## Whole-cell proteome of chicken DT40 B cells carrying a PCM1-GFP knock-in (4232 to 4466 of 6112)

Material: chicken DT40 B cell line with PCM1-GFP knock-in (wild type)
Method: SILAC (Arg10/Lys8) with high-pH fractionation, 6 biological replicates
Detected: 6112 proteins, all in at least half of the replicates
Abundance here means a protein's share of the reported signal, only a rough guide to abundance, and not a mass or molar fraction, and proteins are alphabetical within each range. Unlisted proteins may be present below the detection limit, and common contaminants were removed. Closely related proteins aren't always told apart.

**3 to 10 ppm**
Uncharacterized protein (A0A1D5NY47); Uncharacterized protein (A0A1D5P0R4); Uncharacterized protein (A0A1D5P190); Isoform of A0A1D5PKZ1, Uncharacterized protein (A0A1D5P1L8); Uncharacterized protein (A0A1D5P295); Uncharacterized protein (A0A1D5P469); Uncharacterized protein (A0A1D5P4U1); Uncharacterized protein (A0A1D5P7D3); Kinesin-like protein (A0A1D5P7H9); Uncharacterized protein (A0A1D5PB98); Uncharacterized protein (A0A1D5PCD2); Isoform of A0A1D5PSY7, Microtubule-associated protein (A0A1D5PCD9); Uncharacterized protein (A0A1D5PEI8); Isoform of A0A1D5NWG5, Signal transducer and activator of transcription (A0A1D5PGI0); Isoform of A0A1D5PFV1, Uncharacterized protein (A0A1D5PI19).
Uncharacterized protein (A0A1D5PII9); Uncharacterized protein (A0A1D5PLN2); Uncharacterized protein (A0A1D5PMD4); Uncharacterized protein (A0A1D5PP77); Uncharacterized protein (A0A1D5PVP1); Uncharacterized protein (A0A1L1RN02); Uncharacterized protein (A0A1L1RP55); Uncharacterized protein (A0A1L1RRC6); Uncharacterized protein (A0A1L1S0S9); Uncharacterized protein (ACN9); Uncharacterized protein (ACTR3B); Acylphosphatase-2 (ACYP2); Uncharacterized protein (ADAL); Tumor necrosis factor alpha converting enzyme (ADAM17); Isoform of Q9DGG6, Adenylate cyclase type 9 (ADCY9).
Uncharacterized protein (AFF4); Ankyrin repeat domain 13A (ANKRD13A); Isoform of E1BVB0, Uncharacterized protein (ARL1); Isoform of A0A1D5PWK2, Uncharacterized protein (ARL6); Uncharacterized protein (ASB3); Putative Polycomb group protein ASXL2 (ASXL2); Ubiquitin-like protein ATG12 (ATG12); Uncharacterized protein (ATG9A); Isoform of A0A1D5PJX0, Calcium-transporting ATPase (ATP2B4); Isoform of Q90YB5, AvenaII (avenaII); Uncharacterized protein (AVL9); Bardet-Biedl syndrome 2 protein homolog (BBS2); Uncharacterized protein (BBS4); Uncharacterized protein (BET1); Uncharacterized protein (BNIP2).
Uncharacterized protein (BRF1); Uncharacterized protein (BTN1A1); Uncharacterized protein (BUD31); Zinc finger protein CKR1 (BZFP1); Isoform of A0A1D5P3A0, Uncharacterized protein (C18ORF8); Isoform of A0A1L1RU05, Uncharacterized protein (C19orf25); Chromosome 3 open reading frame 38 (C1H3ORF38); Uncharacterized protein (CBWD1); Uncharacterized protein (CCDC53); Uncharacterized protein (CCDC59); Uncharacterized protein (CCDC97); CD1.2 antigen (CD1.2); Isoform of A0A1D5PVD2, Uncharacterized protein (CD44); Uncharacterized protein (CDC26); Uncharacterized protein (CDCA7L).
Cadherin-11 (CDH11); Centromere protein I (CENPI); Centromere protein K (CENPK); Centrosomal protein 20 (CEP20); Uncharacterized protein (CHKA); Uncharacterized protein (CLUAP1); Uncharacterized protein (CMC1); COMM domain-containing protein 3 (COMMD3); Isoform of E1BU89, Uncharacterized protein (COMMD7); Uncharacterized protein (CPSF4); Uncharacterized protein (CRYZL1); Uncharacterized protein (CSNK1D); Uncharacterized protein (CSTB); Uncharacterized protein (CTSS); Isoform of A0A1D5PGD3, Uncharacterized protein (DENND5A).
Uncharacterized protein (DHX40); Uncharacterized protein (DHX57); Uncharacterized protein (DPH7); Uncharacterized protein (DPYD); tRNA-dihydrouridine synthase (DUS4L); Isoform of F1P5N3, Uncharacterized protein (DVL3); Dymeclin (DYM); Uncharacterized protein (E1BQF6); Uncharacterized protein (E1BRK4); Uncharacterized protein (E1BSU5); Uncharacterized protein (E1C182); Uncharacterized protein (E1C2I6); Uncharacterized protein (E1C5B2); Uncharacterized protein (E1C807); Isoform of F1NAE0, alpha-1,2-Mannosidase (EDEM2).
Uncharacterized protein (ENDOUL); Cytosolic endo-beta-N-acetylglucosaminidase (ENGASE); Isoform of A0A1D5PZJ5, Uncharacterized protein (ENTPD1); Uncharacterized protein (ESCO2); Uncharacterized protein (F1NG19); Uncharacterized protein (F1NJT6); Uncharacterized protein (F1P0X4); Isoform of A0A1D5PKF6, Uncharacterized protein (F1P0Z1); Isoform of A0A1D5P5E4, Uncharacterized protein (F1P164); Uncharacterized protein (F1P1D8); Uncharacterized protein (FAM114A1); Uncharacterized protein (FAM174B); Uncharacterized protein (FAM76B); Isoform of F1NLX0, Uncharacterized protein (FANCA); Uncharacterized protein (FBXO28).
GDP-fucose protein O-fucosyltransferase 4 (FUT11); Glutamyl-tRNA(Gln) amidotransferase subunit C, mitochondrial (GATC); Uncharacterized protein (Gga.1078); TRASH domain-containing protein (Gga.10962); Uncharacterized protein (Gga.38983); Uncharacterized protein (GMEB1); Uncharacterized protein (GNA13); Guanine nucleotide-binding protein subunit gamma (GNG12); Isoform of E1BYC6, Uncharacterized protein (GNPTAB); Uncharacterized protein (GNPTG); Uncharacterized protein (GPKOW); Isoform of A0A1D5NUM4, Protein-serine/threonine kinase (GRK6); General transcription facter IIA subunit 1 variant 1 (GTF2A1); Uncharacterized protein (GTSE1); Uncharacterized protein (HARBI1).
Beta-hexosaminidase (HEXB); Uncharacterized protein (HLCS); Uncharacterized protein (HMG20B); Uncharacterized protein (HPS3); Hydroxysteroid dehydrogenase-like protein 1 (HSDL1); Heat shock factor protein 2 (HSF2); Isoform of F1N856, Uncharacterized protein (IFT20); Uncharacterized protein (IRAK2); Uncharacterized protein (ISOC1); Uncharacterized protein (ISPD); Histone acetyltransferase (KAT6A); Uncharacterized protein (LAMP3); Uncharacterized protein (LARP1B); Lipid droplet-associated hydrolase (LDAH); non-specific serine/threonine protein kinase (LOC100857512).
Uncharacterized protein (LOC100858951); Uncharacterized protein (LOC101748854); Zinc finger and BTB domain-containing protein 44 (LOC101751641); Isoform of A0A1D5PLW1, Uncharacterized protein (LOC107050926); Uncharacterized protein (LOC418892); Myb/SANT-like DNA-binding domain-containing protein (LOC426355); E3 ubiquitin-protein ligase KCMF1 (LOC431003); Uncharacterized protein (LOC772269); Uncharacterized protein (LSM11); alpha-1,2-Mannosidase (MAN1B1); Isoform of A0A1D5P326, Uncharacterized protein (MAU2); Nuclear protein MDM1 (MDM1); Uncharacterized protein (MED13); Uncharacterized protein (MED31); Isoform of A0A1D5PTU4, Uncharacterized protein (MEX3B).
Uncharacterized protein (MLLT10); Isoform of A0A1L1RJ17, Uncharacterized protein (MOSPD1); M-phase phosphoprotein 8 (MPHOSPH8); Uncharacterized protein (MRPL54); Mitochondrial fission regulator 1 (MTFR1); Uncharacterized protein (MYO1E); Uncharacterized protein (NARS2); Uncharacterized protein (NSMCE4A); Acyl-coenzyme A diphosphatase NUDT19 (NUDT19); Uncharacterized protein (OCRL); Uncharacterized protein (ORC3); Uncharacterized protein (ORC5); Isoform of Q9IB15, Uncharacterized protein (PBX1); Uncharacterized protein (PCYOX1); Uncharacterized protein (PEX13).
Uncharacterized protein (PHKG1); Phosphatidylserine decarboxylase proenzyme, mitochondrial (PISD); DNA polymerase subunit gamma-1 (POLG); Uncharacterized protein (POLL); Isoform of A0A1D5PWD4, Uncharacterized protein (PPP1R13B); Uncharacterized protein (PRODH); Isoform of A0A1D5PJU2, Uncharacterized protein (R4GI43); Uncharacterized protein (RABGAP1); Uncharacterized protein (RAD1); Uncharacterized protein (RB1CC1); Uncharacterized protein (RBFA); Isoform of A0A1D5PRN9, Uncharacterized protein (RPIA); Uncharacterized protein (RPP25L); Uncharacterized protein (SACS); Uncharacterized protein (SC5D).
Isoform of Q5F3W4, Carboxypeptidase (SCPEP1); Uncharacterized protein (SEC31B); Uncharacterized protein (SECISBP2L); Uncharacterized protein (SESN1); Uncharacterized protein (SGOL1); Uncharacterized protein (SLC25A20); Solute carrier family 25 member 34 (SLC25A34); Uncharacterized protein (SLC30A9); Uncharacterized protein (SLC7A6OS); Uncharacterized protein (SLX4); Uncharacterized protein (SP2); Uncharacterized protein (SPR); Uncharacterized protein (SRGAP2); Uncharacterized protein (SSNA1); Uncharacterized protein (STIM2).
STE20-related kinase adapter protein alpha (STRADA); Isoform of Q5ZHZ8, Uncharacterized protein (SUDS3); Uncharacterized protein (SUN1); Uncharacterized protein (TAB3); Uncharacterized protein (TANGO2); Uncharacterized protein (TAOK1); Transmembrane anterior posterior transformation protein 1 homolog (TAPT1); Uncharacterized protein (TAX1BP1); Uncharacterized protein (TEX30); Uncharacterized protein (TIMM10B); TIMELESS-interacting protein (TIPIN); Uncharacterized protein (TMBIM6); Uncharacterized protein (TMEM192); Transmembrane protein 230 (TMEM230); Isoform of E1BSU4, Uncharacterized protein (TMEM245).
Uncharacterized protein (TMEM40); Isoform of F1NQ66, Uncharacterized protein (TNIP1); Isoform of F1NAU7, Uncharacterized protein (TNRC6A); Uncharacterized protein (TPBG); Tripartite motif-containing protein 59 (TRIM59); Uncharacterized protein (TTF2); Protein tweety homolog (TTYH3); tRNA wybutosine-synthesizing protein 5 (TYW5); Isoform of A0A1D5PWQ3, Uncharacterized protein (USF1); Ubiquitin carboxyl-terminal hydrolase 13 (USP13); Uncharacterized protein (WBSCR16); Uncharacterized protein (WDFY1); Dynein 2 intermediate chain 2 (WDR34); WAS/WASL interacting protein family member 2 (WIPF2); WD repeat domain phosphoinositide-interacting protein 2 (WIPI2).
Uncharacterized protein (WRNIP1); Isoform of A0A1D5PEA8, Uncharacterized protein (XPO6); Ubiquitin thioesterase OTU1 (YOD1); Zinc finger and BTB domain-containing protein 17 (ZBTB17); Zinc finger CCHC domain-containing protein 17 (ZCCHC17); Uncharacterized protein (ZNF106); Uncharacterized protein (ZNF292); Isoform of F1N9L2, Uncharacterized protein (ZNF512B); Isoform of A0A1L1RUT5, Uncharacterized protein (ZNF639); Uncharacterized protein (ZNF644).